Title: Proteins in the 2800 g pellet from conditioned medium of mouse 4T1 breast cancer cells (1 to 235 of 6117)

Spinning conditioned culture medium at low speed (2800 g) pellets the largest particles, including big vesicles, apoptotic bodies and cell debris. This fraction was collected from 4T1 mouse mammary carcinoma cells alongside smaller vesicle populations.

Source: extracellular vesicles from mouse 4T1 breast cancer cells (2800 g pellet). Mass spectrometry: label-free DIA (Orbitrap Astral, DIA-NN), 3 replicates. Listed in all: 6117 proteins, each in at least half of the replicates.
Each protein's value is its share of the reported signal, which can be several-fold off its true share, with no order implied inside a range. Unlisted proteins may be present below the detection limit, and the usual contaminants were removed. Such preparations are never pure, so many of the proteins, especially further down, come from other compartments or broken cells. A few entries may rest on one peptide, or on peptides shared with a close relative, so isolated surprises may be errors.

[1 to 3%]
{"Gene": "H2az1", "Description": "Histone H2A.Z"}
{"Gene": "Slc25a3", "Description": "Solute carrier family 25 member 3"}
{"Gene": "Slc25a5", "Description": "ADP/ATP translocase 2"}

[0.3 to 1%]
{"Gene": "Actb", "Description": "Actin, cytoplasmic 1"}
{"Gene": "Anxa1", "Description": "Annexin A1"}
{"Gene": "Anxa2", "Description": "Annexin A2"}
{"Gene": "Anxa3", "Description": "Annexin A3"}
{"Gene": "Anxa5", "Description": "Annexin A5"}
{"Gene": "Atp1a1", "Description": "Sodium/potassium-transporting ATPase subunit alpha-1"}
{"Gene": "Atp5f1a", "Description": "ATP synthase F(1) complex subunit alpha, mitochondrial"}
{"Gene": "Atp5f1b", "Description": "ATP synthase F(1) complex catalytic subunit beta, mitochondrial"}
{"Gene": "Atp5mf", "Description": "ATP synthase F(0) complex subunit f, mitochondrial"}
{"Gene": "Atp5pb", "Description": "ATP synthase peripheral stalk subunit b, mitochondrial"}
{"Gene": "Atp5po", "Description": "ATP synthase peripheral stalk subunit OSCP, mitochondrial"}
{"Gene": "Bsg", "Description": "Basigin"}
{"Gene": "Cox4i1", "Description": "Cytochrome c oxidase subunit 4 isoform 1, mitochondrial"}
{"Gene": "Cyb5r3", "Description": "NADH-cytochrome b5 reductase 3"}
{"Gene": "Eno1", "Description": "Alpha-enolase"}
{"Gene": "Gapdh", "Description": "Glyceraldehyde-3-phosphate dehydrogenase"}
{"Gene": "H1-2", "Description": "Histone H1.2"}
{"Gene": "H4c1", "Description": "Histone H4"}
{"Gene": "Hsp90ab1", "Description": "Heat shock protein HSP 90-beta"}
{"Gene": "Hspa5", "Description": "Endoplasmic reticulum chaperone BiP"}
{"Gene": "Hspd1", "Description": "60 kDa heat shock protein, mitochondrial"}
{"Gene": "Itga3", "Description": "Integrin alpha-3"}
{"Gene": "Itgb1", "Description": "Integrin beta-1"}
{"Gene": "Lgals1", "Description": "Galectin-1"}
{"Gene": "Mdh2", "Description": "Malate dehydrogenase, mitochondrial"}
{"Gene": "Msn", "Description": "Moesin"}
{"Gene": "Myof", "Description": "Myoferlin"}
{"Gene": "Phb1", "Description": "Prohibitin 1"}
{"Gene": "Phb2", "Description": "Prohibitin-2"}
{"Gene": "Pkm", "Description": "Pyruvate kinase PKM"}
{"Gene": "Rpl10a", "Description": "Large ribosomal subunit protein uL1"}
{"Gene": "Rpl12", "Description": "Large ribosomal subunit protein uL11"}
{"Gene": "Rpl18", "Description": "Large ribosomal subunit protein eL18"}
{"Gene": "Rpl22", "Description": "Large ribosomal subunit protein eL22"}
{"Gene": "Rpl4", "Description": "Large ribosomal subunit protein uL4"}
{"Gene": "Rplp2", "Description": "Large ribosomal subunit protein P2"}
{"Gene": "Rps13", "Description": "Small ribosomal subunit protein uS15"}
{"Gene": "Rps14", "Description": "Small ribosomal subunit protein uS11"}
{"Gene": "Rps16", "Description": "Small ribosomal subunit protein uS9"}
{"Gene": "Rps18", "Description": "Small ribosomal subunit protein uS13"}
{"Gene": "Rps19", "Description": "Small ribosomal subunit protein eS19"}
{"Gene": "Rps25", "Description": "Small ribosomal subunit protein eS25"}
{"Gene": "Rps3", "Description": "Small ribosomal subunit protein uS3"}
{"Gene": "Rps4x", "Description": "Small ribosomal subunit protein eS4"}
{"Gene": "Rps9", "Description": "Small ribosomal subunit protein uS4"}
{"Gene": "Slc25a4", "Description": "ADP/ATP translocase 1"}
{"Gene": "Slc3a2", "Description": "Amino acid transporter heavy chain SLC3A2"}
{"Gene": "Ssr1", "Description": "Translocon-associated protein subunit alpha"}
{"Gene": "Vdac1", "Description": "Non-selective voltage-gated ion channel VDAC1"}
{"Gene": "Vdac2", "Description": "Non-selective voltage-gated ion channel VDAC2"}
{"Gene": "Vdac3", "Description": "Non-selective voltage-gated ion channel VDAC3"}

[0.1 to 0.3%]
{"Symbol": "Acat1", "Protein name": "Acetyl-CoA acetyltransferase, mitochondrial"}
{"Symbol": "Actn1", "Protein name": "Alpha-actinin-1"}
{"Symbol": "Actn4", "Protein name": "Alpha-actinin-4"}
{"Symbol": "Aldh2", "Protein name": "Aldehyde dehydrogenase, mitochondrial"}
{"Symbol": "Aldoa", "Protein name": "Fructose-bisphosphate aldolase A"}
{"Symbol": "Anxa6", "Protein name": "Annexin A6"}
{"Symbol": "Arf3", "Protein name": "ADP-ribosylation factor 3"}
{"Symbol": "Atp1b1", "Protein name": "Sodium/potassium-transporting ATPase subunit beta-1"}
{"Symbol": "Atp1b3", "Protein name": "Sodium/potassium-transporting ATPase subunit beta-3"}
{"Symbol": "Atp5f1c", "Protein name": "ATP synthase F(1) complex subunit gamma, mitochondrial"}
{"Symbol": "Atp5pd", "Protein name": "ATP synthase peripheral stalk subunit d, mitochondrial"}
{"Symbol": "Atp6v0d1", "Protein name": "V-type proton ATPase subunit d 1"}
{"Symbol": "Calm1", "Protein name": "Calmodulin-1"}
{"Symbol": "Calr", "Protein name": "Calreticulin"}
{"Symbol": "Canx", "Protein name": "Calnexin"}
{"Symbol": "Capns1", "Protein name": "Calpain small subunit 1"}
{"Symbol": "Cct2", "Protein name": "T-complex protein 1 subunit beta"}
{"Symbol": "Cct3", "Protein name": "T-complex protein 1 subunit gamma"}
{"Symbol": "Cct4", "Protein name": "T-complex protein 1 subunit delta"}
{"Symbol": "Cct5", "Protein name": "T-complex protein 1 subunit epsilon"}
{"Symbol": "Cct6a", "Protein name": "T-complex protein 1 subunit zeta"}
{"Symbol": "Cct7", "Protein name": "T-complex protein 1 subunit eta"}
{"Symbol": "Cct8", "Protein name": "T-complex protein 1 subunit theta"}
{"Symbol": "Cd44", "Protein name": "CD44 antigen"}
{"Symbol": "Cd47", "Protein name": "Leukocyte surface antigen CD47"}
{"Symbol": "Cdc42", "Protein name": "Cell division control protein 42 homolog"}
{"Symbol": "Cfl1", "Protein name": "Cofilin-1"}
{"Symbol": "Cltc", "Protein name": "Clathrin heavy chain 1"}
{"Symbol": "Cox5b", "Protein name": "Cytochrome c oxidase subunit 5B, mitochondrial"}
{"Symbol": "Cox6c", "Protein name": "Cytochrome c oxidase subunit 6C"}
{"Symbol": "Cox7c", "Protein name": "Cytochrome c oxidase subunit 7C, mitochondrial"}
{"Symbol": "Cs", "Protein name": "Citrate synthase, mitochondrial"}
{"Symbol": "Cyb5b", "Protein name": "Cytochrome b5 type B"}
{"Symbol": "Ddost", "Protein name": "Dolichyl-diphosphooligosaccharide--protein glycosyltransferase 48 kDa subunit"}
{"Symbol": "Dlst", "Protein name": "Dihydrolipoyllysine-residue succinyltransferase component of 2-oxoglutarate dehydrogenase complex, mitochondrial"}
{"Symbol": "Eef1a1", "Protein name": "Elongation factor 1-alpha 1"}
{"Symbol": "Eef1d", "Protein name": "Elongation factor 1-delta"}
{"Symbol": "Eef2", "Protein name": "Elongation factor 2"}
{"Symbol": "Endod1", "Protein name": "Endonuclease domain-containing 1 protein"}
{"Symbol": "Epcam", "Protein name": "Epithelial cell adhesion molecule"}
{"Symbol": "Fam162a", "Protein name": "Protein FAM162A"}
{"Symbol": "Fasn", "Protein name": "Fatty acid synthase"}
{"Symbol": "Glg1", "Protein name": "Golgi apparatus protein 1"}
{"Symbol": "Gnas", "Protein name": "Guanine nucleotide-binding protein G(s) subunit alpha isoforms XLas"}
{"Symbol": "Gnb2", "Protein name": "Guanine nucleotide-binding protein G(I)/G(S)/G(T) subunit beta-2"}
{"Symbol": "Got2", "Protein name": "Aspartate aminotransferase, mitochondrial"}
{"Symbol": "Gpa33", "Protein name": "Cell surface A33 antigen"}
{"Symbol": "Gpd2", "Protein name": "Glycerol-3-phosphate dehydrogenase, mitochondrial"}
{"Symbol": "H1-3", "Protein name": "Histone H1.3"}
{"Symbol": "H1-4", "Protein name": "Histone H1.4"}
{"Symbol": "H1-5", "Protein name": "Histone H1.5"}
{"Symbol": "H2bc14", "Protein name": "Histone H2B type 1-M"}
{"Symbol": "Hic2", "Protein name": "Hypermethylated in cancer 2 protein"}
{"Symbol": "Hk1", "Protein name": "Hexokinase-1"}
{"Symbol": "Hsd17b12", "Protein name": "Very-long-chain 3-oxoacyl-CoA reductase"}
{"Symbol": "Hsp90aa1", "Protein name": "Heat shock protein HSP 90-alpha"}
{"Symbol": "Hsp90b1", "Protein name": "Endoplasmin"}
{"Symbol": "Hspa8", "Protein name": "Heat shock cognate 71 kDa protein"}
{"Symbol": "Hspa9", "Protein name": "Stress-70 protein, mitochondrial"}
{"Symbol": "Hspe1", "Protein name": "10 kDa heat shock protein, mitochondrial"}
{"Symbol": "Idh2", "Protein name": "Isocitrate dehydrogenase [NADP], mitochondrial"}
{"Symbol": "Igf2r", "Protein name": "Cation-independent mannose-6-phosphate receptor"}
{"Symbol": "Iqgap1", "Protein name": "Ras GTPase-activating-like protein IQGAP1"}
{"Symbol": "Itga2", "Protein name": "Integrin alpha-2"}
{"Symbol": "Itga6", "Protein name": "Integrin alpha-6"}
{"Symbol": "Itgb4", "Protein name": "Integrin beta-4"}
{"Symbol": "Krt18", "Protein name": "Keratin, type I cytoskeletal 18"}
{"Symbol": "Lamp1", "Protein name": "Lysosome-associated membrane glycoprotein 1"}
{"Symbol": "Ldha", "Protein name": "L-lactate dehydrogenase A chain"}
{"Symbol": "Lman2", "Protein name": "Vesicular integral-membrane protein VIP36"}
{"Symbol": "Lnpep", "Protein name": "Leucyl-cystinyl aminopeptidase"}
{"Symbol": "Lrrc59", "Protein name": "Leucine-rich repeat-containing protein 59"}
{"Symbol": "Maoa", "Protein name": "Amine oxidase [flavin-containing] A"}
{"Symbol": "Mfge8", "Protein name": "Lactadherin"}
{"Symbol": "Mlec", "Protein name": "Malectin"}
{"Symbol": "Mtatp8", "Protein name": "ATP synthase F(0) complex subunit 8"}
{"Symbol": "Mtch2", "Protein name": "Mitochondrial carrier homolog 2"}
{"Symbol": "Mtco2", "Protein name": "Cytochrome c oxidase subunit 2"}
{"Symbol": "Myh9", "Protein name": "Myosin-9"}
{"Symbol": "Myl12b", "Protein name": "Myosin regulatory light chain 12B"}
{"Symbol": "Myl6", "Protein name": "Myosin light polypeptide 6"}
{"Symbol": "Nap1l1", "Protein name": "Nucleosome assembly protein 1-like 1"}
{"Symbol": "Ndufa4", "Protein name": "Cytochrome c oxidase subunit NDUFA4"}
{"Symbol": "Nme2", "Protein name": "Nucleoside diphosphate kinase B"}
{"Symbol": "Nnt", "Protein name": "NAD(P) transhydrogenase, mitochondrial"}
{"Symbol": "P4hb", "Protein name": "Protein disulfide-isomerase"}
{"Symbol": "Pdia3", "Protein name": "Protein disulfide-isomerase A3"}
{"Symbol": "Pdia6", "Protein name": "Protein disulfide-isomerase A6"}
{"Symbol": "Pfn1", "Protein name": "Profilin-1"}
{"Symbol": "Plp2", "Protein name": "Proteolipid protein 2"}
{"Symbol": "Por", "Protein name": "NADPH--cytochrome P450 reductase"}
{"Symbol": "Ppia", "Protein name": "Peptidyl-prolyl cis-trans isomerase A"}
{"Symbol": "Prdx1", "Protein name": "Peroxiredoxin-1"}
{"Symbol": "Psma1", "Protein name": "Proteasome subunit alpha type-1"}
{"Symbol": "Rab5c", "Protein name": "Ras-related protein Rab-5C"}
{"Symbol": "Rab7a", "Protein name": "Ras-related protein Rab-7a"}
{"Symbol": "Rab8a", "Protein name": "Ras-related protein Rab-8A"}
{"Symbol": "Rack1", "Protein name": "Small ribosomal subunit protein RACK1"}
{"Symbol": "Rap1b", "Protein name": "Ras-related protein Rap-1b"}
{"Symbol": "Rpl13", "Protein name": "Large ribosomal subunit protein eL13"}
{"Symbol": "Rpl13a", "Protein name": "Large ribosomal subunit protein uL13"}
{"Symbol": "Rpl14", "Protein name": "Large ribosomal subunit protein eL14"}
{"Symbol": "Rpl15", "Protein name": "Large ribosomal subunit protein eL15"}
{"Symbol": "Rpl23a", "Protein name": "Large ribosomal subunit protein uL23"}
{"Symbol": "Rpl26", "Protein name": "Large ribosomal subunit protein uL24"}
{"Symbol": "Rpl27a", "Protein name": "Large ribosomal subunit protein uL15"}
{"Symbol": "Rpl30", "Protein name": "Large ribosomal subunit protein eL30"}
{"Symbol": "Rpl31", "Protein name": "Large ribosomal subunit protein eL31"}
{"Symbol": "Rpl34", "Protein name": "Large ribosomal subunit protein eL34"}
{"Symbol": "Rpl35", "Protein name": "Large ribosomal subunit protein uL29"}
{"Symbol": "Rpl6", "Protein name": "Large ribosomal subunit protein eL6"}
{"Symbol": "Rpl7", "Protein name": "Large ribosomal subunit protein uL30"}
{"Symbol": "Rpl7a", "Protein name": "Large ribosomal subunit protein eL8"}
{"Symbol": "Rpl9", "Protein name": "Large ribosomal subunit protein uL6"}
{"Symbol": "Rplp0", "Protein name": "Large ribosomal subunit protein uL10"}
{"Symbol": "Rpn1", "Protein name": "Dolichyl-diphosphooligosaccharide--protein glycosyltransferase subunit 1"}
{"Symbol": "Rpn2", "Protein name": "Dolichyl-diphosphooligosaccharide--protein glycosyltransferase subunit 2"}
{"Symbol": "Rps10", "Protein name": "Small ribosomal subunit protein eS10"}
{"Symbol": "Rps12", "Protein name": "Small ribosomal subunit protein eS12"}
{"Symbol": "Rps15a", "Protein name": "Small ribosomal subunit protein uS8"}
{"Symbol": "Rps17", "Protein name": "Small ribosomal subunit protein eS17"}
{"Symbol": "Rps2", "Protein name": "Small ribosomal subunit protein uS5"}
{"Symbol": "Rps20", "Protein name": "Small ribosomal subunit protein uS10"}
{"Symbol": "Rps23", "Protein name": "Small ribosomal subunit protein uS12"}
{"Symbol": "Rps28", "Protein name": "Small ribosomal subunit protein eS28"}
{"Symbol": "Rps3a", "Protein name": "Small ribosomal subunit protein eS1"}
{"Symbol": "Rps5", "Protein name": "Small ribosomal subunit protein uS7"}
{"Symbol": "Rps6", "Protein name": "Small ribosomal subunit protein eS6"}
{"Symbol": "Rps8", "Protein name": "Small ribosomal subunit protein eS8"}
{"Symbol": "Rpsa", "Protein name": "Small ribosomal subunit protein uS2"}
{"Symbol": "Rtn4", "Protein name": "Reticulon-4"}
{"Symbol": "S100a10", "Protein name": "Protein S100-A10"}
{"Symbol": "S100a11", "Protein name": "Protein S100-A11"}
{"Symbol": "Sec61b", "Protein name": "Protein transport protein Sec61 subunit beta"}
{"Symbol": "Sfxn1", "Protein name": "Sideroflexin-1"}
{"Symbol": "Sfxn3", "Protein name": "Sideroflexin-3"}
{"Symbol": "Slc16a1", "Protein name": "Monocarboxylate transporter 1"}
{"Symbol": "Slc25a13", "Protein name": "Electrogenic aspartate/glutamate antiporter SLC25A13, mitochondrial"}
{"Symbol": "Slc25a24", "Protein name": "Mitochondrial adenyl nucleotide antiporter SLC25A24"}
{"Symbol": "Ssr4", "Protein name": "Translocon-associated protein subunit delta"}
{"Symbol": "Stip1", "Protein name": "Stress-induced-phosphoprotein 1"}
{"Symbol": "Stt3a", "Protein name": "Dolichyl-diphosphooligosaccharide--protein glycosyltransferase subunit STT3A"}
{"Symbol": "Tcp1", "Protein name": "T-complex protein 1 subunit alpha"}
{"Symbol": "Tfrc", "Protein name": "Transferrin receptor protein 1"}
{"Symbol": "Tmed10", "Protein name": "Transmembrane emp24 domain-containing protein 10"}
{"Symbol": "Tmed5", "Protein name": "Transmembrane emp24 domain-containing protein 5"}
{"Symbol": "Tmed9", "Protein name": "Transmembrane emp24 domain-containing protein 9"}
{"Symbol": "Tmem109", "Protein name": "Voltage-gated monoatomic cation channel TMEM109"}
{"Symbol": "Tpi1", "Protein name": "Triosephosphate isomerase"}
{"Symbol": "Tpm1", "Protein name": "Tropomyosin alpha-1 chain"}
{"Symbol": "Tuba1c", "Protein name": "Tubulin alpha-1C chain"}
{"Symbol": "Uqcrfs1", "Protein name": "Cytochrome b-c1 complex subunit Rieske, mitochondrial"}
{"Symbol": "Vcp", "Protein name": "Transitional endoplasmic reticulum ATPase"}
{"Symbol": "Ywhaz", "Protein name": "14-3-3 protein zeta/delta"}

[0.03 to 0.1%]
{"Gene name": "Aco2", "Name": "Aconitate hydratase, mitochondrial"}
{"Gene name": "Anxa4", "Name": "Annexin A4"}
{"Gene name": "Atp5mk", "Name": "ATP synthase F(0) complex subunit k, mitochondrial"}
{"Gene name": "Basp1", "Name": "Brain acid soluble protein 1"}
{"Gene name": "C1qbp", "Name": "Complement component 1 Q subcomponent-binding protein, mitochondrial"}
{"Gene name": "Clu", "Name": "Clusterin"}
{"Gene name": "Eef1g", "Name": "Elongation factor 1-gamma"}
{"Gene name": "Ergic1", "Name": "Endoplasmic reticulum-Golgi intermediate compartment protein 1"}
{"Gene name": "Flot1", "Name": "Flotillin-1"}
{"Gene name": "Gnb1", "Name": "Guanine nucleotide-binding protein G(I)/G(S)/G(T) subunit beta-1"}
{"Gene name": "H2-K1", "Name": "H-2 class I histocompatibility antigen, K-D alpha chain"}
{"Gene name": "Itgav", "Name": "Integrin alpha-V"}
{"Gene name": "Mif", "Name": "Macrophage migration inhibitory factor"}
{"Gene name": "Myadm", "Name": "Myeloid-associated differentiation marker"}
{"Gene name": "Ostc", "Name": "Oligosaccharyltransferase complex subunit OSTC"}
{"Gene name": "Prdx2", "Name": "Peroxiredoxin-2"}
{"Gene name": "Rab2a", "Name": "Ras-related protein Rab-2A"}
{"Gene name": "Rac1", "Name": "Ras-related C3 botulinum toxin substrate 1"}
{"Gene name": "Rpl11", "Name": "Large ribosomal subunit protein uL5"}
{"Gene name": "Rpl17", "Name": "Large ribosomal subunit protein uL22"}
{"Gene name": "Rps15", "Name": "Small ribosomal subunit protein uS19"}
{"Gene name": "Shmt2", "Name": "Serine hydroxymethyltransferase, mitochondrial"}
{"Gene name": "Slc25a11", "Name": "Mitochondrial 2-oxoglutarate/malate carrier protein"}
{"Gene name": "Smpdl3b", "Name": "Acid sphingomyelinase-like phosphodiesterase 3b"}
{"Gene name": "Tomm40", "Name": "Mitochondrial import receptor subunit TOM40 homolog"}
{"Gene name": "Tubb5", "Name": "Tubulin beta-5 chain"}
{"Gene name": "Ywhae", "Name": "14-3-3 protein epsilon"}

Proteins of the mitochondrial inner membrane rank high. They include the phosphate carrier Slc25a3, ADP/ATP translocases, ATP synthase subunits and the prohibitins, together with cytosolic ribosomal proteins, annexins and histones. As a low-speed pellet, this fraction may also contain cell fragments as well as vesicles.